== NP_001230148.1, protein Niban 1, Sus scrofa ==

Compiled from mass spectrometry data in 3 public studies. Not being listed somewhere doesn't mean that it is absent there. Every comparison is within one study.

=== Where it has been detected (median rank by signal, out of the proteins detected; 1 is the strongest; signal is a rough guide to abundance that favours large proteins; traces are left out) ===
- skeletal muscle: #790 of 2100 (1 study)
- heart: #900 of 1300 (2 studies, 620 to 1200)
- muscle satellite cells: #1500 of 2700 (1 study)

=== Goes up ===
- satellite cells isolated from skeletal muscle of 3-day-old pigs and expanded in culture | differentiated vs proliferating, DMD | 6.2× (n=4)